Homo sapiens GDF15 – Growth/differentiation factor 15 (entries 1 to 198 of 397)

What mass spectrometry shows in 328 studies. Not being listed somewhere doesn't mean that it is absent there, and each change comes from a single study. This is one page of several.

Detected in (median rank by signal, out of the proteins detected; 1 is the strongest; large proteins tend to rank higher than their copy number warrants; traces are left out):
- H4 cells — #140 of 5100 (1 study)
- kidney endothelial cells — #290 of 8500 (1 study)
- cardiac endothelial cells — #310 of 8400 (1 study)
- blood outgrowth endothelial cells — #320 of 8300 (1 study)
- lung endothelial cells — #360 of 8500 (1 study)
- brain endothelial cells — #400 of 8500 (1 study)
- liver endothelial cells — #500 of 8400 (1 study)
- NCI-H660 cells — #600 of 9500 (1 study)
- WM239A cells — #590 of 7200 (1 study)
- seminal plasma — #230 of 780 (1 study)
- semen — #300 of 1300 (2 studies, 250 to 340)
- OMM2.3 cells — #480 of 3300 (1 study)
- alveolar type 2 epithelial cells — #450 of 2600 (1 study)
- colorectal cancer organoids — #740 of 6400 (1 study)
- chorionic villi — #330 of 1100 (2 studies, 210 to 450)
- KM12SM cells — #850 of 6700 (1 study)
- prostate cancer cells — #440 of 1700 (2 studies, 240 to 640)
- chorionic villus — #290 of 680 (1 study)
- prostate — #560 of 2500 (2 studies, 420 to 710)
- lens capsule — #300 of 680 (2 studies, 190 to 410)
- endothelial cells — #780 of 4300 (1 study)
- 22Rv1 cells — #840 of 4900 (3 studies, 700 to 2900)
- aortic endothelial cells — #980 of 6100 (2 studies, 450 to 1500)
- amniotic fluid — #540 of 1700 (2 studies, 530 to 560)
- LNCaP cells — #1100 of 6100 (6 studies, 260 to 5300)
- coronary artery endothelial cells — #980 of 4700 (3 studies, 750 to 2000)
- MelJuSo cells — #1200 of 6700 (1 study)
- urine — #480 of 1100 (8 studies, middle half 290 to 820)
- U-87 MG cells — #800 of 3000 (3 studies, 380 to 4900)
- melanoma tumor — #780 of 2700 (1 study)
- endothelial colony forming cells — #1400 of 8300 (1 study)
- LS174T cells — #1200 of 6000 (1 study)
- MKN45 cells — #840 of 2400 (1 study)
- umbilical vein endothelial cells — #1300 of 5600 (4 studies, 350 to 2600)
- THP-1 macrophages — #1200 of 4800 (6 studies, 310 to 2900)
- jejunal enteroids — #1500 of 6700 (1 study)
- HUVEC — #1500 of 6300 (6 studies, 560 to 2800)
- DKFZ-BT40 cells — #1400 of 5600 (1 study)
- intestinal epithelial cell monolayers — #1400 of 5500 (1 study)
- 3D intestinal model — #630 of 1100 (1 study)
- internal thoracic artery endothelial cells — #1100 of 3000 (1 study)
- cardiac fibroblasts — #1200 of 3900 (1 study)
- OE33 cells — #1400 of 5500 (1 study)
- UPMM2 cells — #1100 of 3000 (1 study)
- trophectoderm-like cells — #2000 of 8600 (1 study)
- H226 cells — #1200 of 3100 (1 study)
- microglia — #1800 of 7200 (1 study)
- colon organoids — #1900 of 7500 (1 study)
- dermal lymphatic endothelial cells — #1500 of 4600 (1 study)
- placenta — #870 of 1500 (2 studies, 850 to 880)
- LNCaP AI cells — #1800 of 6700 (1 study)
- HFFF2 cells — #1900 of 6700 (1 study)
- MRC-5 cells — #850 of 1300 (1 study)
- prostate tumor xenograft — #930 of 1500 (1 study)
- giant cell tumor of bone cells — #2000 of 7000 (1 study)
- EA.hy926 cells — #2100 of 7900 (2 studies, 500 to 3800)
- Caki-2 cells — #1400 of 3300 (1 study)
- UMRC-2 cells — #1200 of 2400 (1 study)
- prostate tumor orthograft (Homo sapiens with Mus musculus) — #1300 of 3000 (1 study)
- sperm — #1300 of 2300 (4 studies, 880 to 4800)
- DKFZ-BT66 cells — #2000 of 5700 (1 study)
- Huh7 cells (Homo sapiens with Severe acute respiratory syndrome coronavirus 2) — #1700 of 4200 (1 study)
- NUGC-4 cells — #1300 of 2300 (1 study)
- brain microvascular endothelial cells — #2200 of 6500 (2 studies, 1100 to 3300)
- WM-266-4 cells — #1300 of 2500 (1 study)
- melanoma — #2300 of 7400 (2 studies, 400 to 4300)
- AGS cells — #2000 of 5300 (3 studies, 600 to 2700)
- THP-1 macrophages (Homo sapiens with Vaccinia virus) — #2300 of 7200 (1 study)
- UPMD2 cells — #1600 of 3200 (1 study)
- ACHN cells — #1600 of 3400 (1 study)
- bronchial epithelial cells — #1900 of 4600 (2 studies, 650 to 3200)
- bronchial epithelial cells (Homo sapiens with Severe acute respiratory syndrome coronavirus 2) — #2100 of 5400 (1 study)
- HT-1080 cells — #2400 of 6600 (4 studies, 1800 to 2400)
- monocyte-derived macrophages — #2300 of 5900 (3 studies, 2300 to 2400)
- mesenchymal stem cells — #2500 of 6800 (1 study)
- pancreatic β-like cell spheroids — #1500 of 2400 (1 study)
- bronchial epithelial cells (Homo sapiens with Severe acute respiratory syndrome-related coronavirus) — #2300 of 5400 (1 study)
- K029A cells — #2500 of 6600 (1 study)
- UPMM3 cells — #1800 of 3200 (1 study)
- HT-29 cells — #2900 of 7500 (5 studies, 1300 to 6200)
- HFF-1 cells — #2700 of 6500 (2 studies, 1700 to 3700)
- HBEC3-KT cells — #2300 of 4600 (1 study)
- PC-3 cells — #2800 of 7000 (4 studies, 1200 to 4700)
- HMEC-1 cells — #2000 of 3300 (1 study)
- intestinal organoid monolayers (Homo sapiens with microbial community) — #2800 of 6300 (1 study)
- DLD-1 cells — #2300 of 4200 (8 studies, middle half 1700 to 2600)
- HepG2 cells — #3100 of 7400 (14 studies, middle half 2100 to 3600)
- SW1463 cells — #3300 of 8600 (1 study)
- HCT116 cells — #2700 of 5700 (20 studies, middle half 1700 to 3400)
- HK-2 cells (Homo sapiens with Severe acute respiratory syndrome coronavirus 2) — #2400 of 4300 (1 study)
- cerebral organoids — #3200 of 7800 (1 study)
- KM12C cells — #3000 of 6800 (1 study)
- hepatocyte spheroids — #2200 of 3400 (2 studies, 2100 to 2200)
- valve interstitial cells — #3200 of 7600 (1 study)
- A375 cells — #3200 of 7100 (2 studies, 500 to 5800)
- retinal pigment epithelium — #3200 of 7100 (1 study)
- GP2d cells — #3000 of 6200 (1 study)
- HFFF2 cells (Homo sapiens with Human betaherpesvirus 5) — #3200 of 6800 (1 study)
- meninges — #2200 of 3100 (1 study)
- choroid plexus organoids — #3100 of 6300 (1 study)
- hepatic stellate cells — #3200 of 6400 (1 study)
- ChiPS4 cells — #2500 of 3900 (1 study)
- SK-N-SH cells (Homo sapiens with Severe acute respiratory syndrome coronavirus 2) — #2700 of 4600 (1 study)
- iPSC-derived astrocytes (Homo sapiens with JC polyomavirus) — #3600 of 7600 (1 study)
- prostate cancer organoids — #3500 of 7100 (1 study)
- MIA PaCa-2 cells — #2700 of 4500 (2 studies, 1300 to 4200)
- iPSC-derived astrocytes — #3400 of 6900 (2 studies, 3000 to 3900)
- lung tumor — #3000 of 5000 (2 studies, 1800 to 4100)
- SK-MEL-28 cells — #4300 of 11000 (1 study)
- IMR-90 cells — #3600 of 7500 (1 study)
- lung microvascular endothelial cells — #2900 of 4600 (1 study)
- VL-17A cells — #3300 of 6100 (1 study)
- embryoid bodies — #4000 of 8900 (1 study)
- liver spheroids — #3300 of 5900 (1 study)
- iPSC-derived endothelial cells — #3500 of 6700 (1 study)
- stem cell-derived islets — #2900 of 4700 (1 study)
- MDA-MB-231 cells — #3800 of 7800 (4 studies, 1700 to 5100)
- cultured adipocytes — #3400 of 6000 (1 study)
- MCF10A cells — #4000 of 8400 (2 studies, 3400 to 4600)
- Huh7 cells (Homo sapiens with SARS coronavirus) — #3500 of 6500 (1 study)
- PANC-1 cells — #3600 of 6600 (3 studies, 1500 to 5700)
- SNU-C5 cells (Homo sapiens with Escherichia coli) — #4300 of 9100 (1 study)
- A-498 cells — #3300 of 5300 (2 studies, 1600 to 5100)
- HFFF-TERT fibroblasts (Homo sapiens with human cytomegalovirus) — #3500 of 5800 (1 study)
- TT cells — #4100 of 8100 (1 study)
- H441 cells — #4100 of 7700 (2 studies, 3900 to 4200)
- gastric cancer cell lines — #4000 of 7500 (1 study)
- PSN1 cells — #4400 of 8900 (1 study)
- RKO cells — #3500 of 5700 (2 studies, 2800 to 4300)
- cardiac organoids — #3800 of 6600 (1 study)
- H460 cells — #3800 of 6500 (1 study)
- MFM223 and MDA-MB-231 cells — #3900 of 6900 (1 study)
- renal proximal tubular epithelial cells — #4100 of 7500 (1 study)
- Huh7 cells — #4100 of 7300 (6 studies, 1500 to 5600)
- SW620 cells — #4100 of 7200 (1 study)
- 1321N1 cells — #5000 of 11000 (1 study)
- SW1990 cells — #4100 of 7000 (1 study)
- pancreatic neuroendocrine neoplasm — #4100 of 7000 (1 study)
- liver metastasis — #4100 of 7000 (1 study)
- urothelial cells — #4300 of 7500 (1 study)
- RCC4 cells — #4000 of 6300 (1 study)
- K562 cells — #4400 of 7500 (4 studies, 4100 to 4700)
- midbrain organoids — #4100 of 6300 (1 study)
- SNU-C5 cells — #4600 of 8000 (1 study)
- urothelial cells (Homo sapiens with BK polyomavirus) — #4500 of 7500 (1 study)
- patient-derived tumoroids — #4300 of 6600 (1 study)
- proximal tubular epithelial cells — #4200 of 6400 (1 study)
- foreskin fibroblasts — #4500 of 7200 (1 study)
- enteroids — #4200 of 6300 (1 study)
- EBC-1 cells — #4500 of 7100 (1 study)
- renal proximal tubular epithelial cells (Homo sapiens with BK polyomavirus) — #4700 of 7500 (1 study)
- liver sinusoidal endothelial cells — #4500 of 6800 (1 study)
- exocrine pancreas — #4400 of 6700 (1 study)
- HPAC cells — #4200 of 6100 (1 study)
- embryonic stem cells — #5200 of 8900 (1 study)
- iPSC-derived midbrain progenitor cells — #4500 of 6700 (1 study)
- lung — #5300 of 8800 (1 study)
- LS180 cells — #5900 of 11000 (1 study)
- HFFF-TERT fibroblasts (Homo sapiens with Human betaherpesvirus 5) — #5200 of 7800 (1 study)
- lentoid bodies — #5800 of 8700 (1 study)

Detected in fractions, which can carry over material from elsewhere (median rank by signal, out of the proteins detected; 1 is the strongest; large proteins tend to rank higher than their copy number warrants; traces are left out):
- colorectal cancer organoids, culture medium — #6 of 3700 (1 study)
- T24 cells, extracellular matrix — #4 of 880 (1 study)
- AGS cells, extracellular vesicles (Homo sapiens with Helicobacter pylori) — #21 of 1600 (1 study)
- AGS cells, extracellular vesicles — #25 of 1400 (1 study)
- iPSC-derived cardiac fibroblast matrix, decellularized extracellular matrix — #58 of 5700 (1 study)
- LoVo cells, culture medium — #47 of 2100 (1 study)
- HUVEC, extracellular matrix deposit — #49 of 1700 (1 study)
- U-87 MG cells, extracellular vesicles — #20 of 210 (1 study)
- dermal fibroblasts, extracellular matrix — #68 of 1400 (1 study)
- JEG-3 cells, extracellular vesicles — #83 of 1600 (1 study)
- intestinal organoids, culture medium — #20 of 92 (1 study)
- LNCaP cells, extracellular vesicles — #130 of 3800 (1 study)
- HT-29 cells, culture medium — #100 of 2200 (1 study)
- engineered vascular tissue, ECM-enriched extract (guanidine) — #210 of 7800 (1 study)
- H3255 cells, culture medium — #72 of 840 (1 study)
- SW480 cells, culture medium — #120 of 2200 (1 study)
- JEG-3 cells, extracellular vesicles (Homo sapiens with Zika virus) — #110 of 1600 (1 study)
- COLO 205 cells, culture medium — #130 of 2200 (1 study)
- HCT116 cells, extracellular vesicles — #120 of 1800 (1 study)
- J82 cells, extracellular matrix — #61 of 430 (1 study)
- HepG2 cells, culture medium — #100 of 1100 (1 study)
- fibroblasts, culture medium — #74 of 400 (1 study)
- LoVo cells, extracellular vesicles — #170 of 2000 (1 study)
- MCF7 cells, extracellular vesicles — #200 of 2600 (1 study)
- brain microvascular endothelial cells, extracellular vesicles (Homo sapiens with Escherichia coli) — #140 of 1200 (1 study)
- HCT116 cells, culture medium — #210 of 2400 (2 studies, 48 to 370)
- KM12L4a cells, culture medium — #230 of 2700 (1 study)
- PANC-1 cells, culture medium — #180 of 1600 (3 studies, 94 to 260)
- HUVEC, culture medium — #250 of 3100 (1 study)
- pancreatic cancer stem cells, culture medium — #170 of 1400 (1 study)
- HPDE6-C7 cells, cell-derived extracellular matrix — #120 of 570 (1 study)
- Caco-2 cells, culture medium — #260 of 2100 (2 studies, 110 to 400)
- engineered vascular tissue, soluble extract — #540 of 8100 (1 study)
- adipose-derived mesenchymal stromal cells, culture medium — #180 of 880 (1 study)
- vascular smooth muscle cells, extracellular matrix — #140 of 480 (1 study)
- pancreatic cancer cell lines, culture medium — #270 of 1800 (1 study)
- MDA-MB-231 cells, culture medium — #280 of 1700 (2 studies, 49 to 520)
- iPSC-derived cardiomyocytes, culture medium — #280 of 1500 (1 study)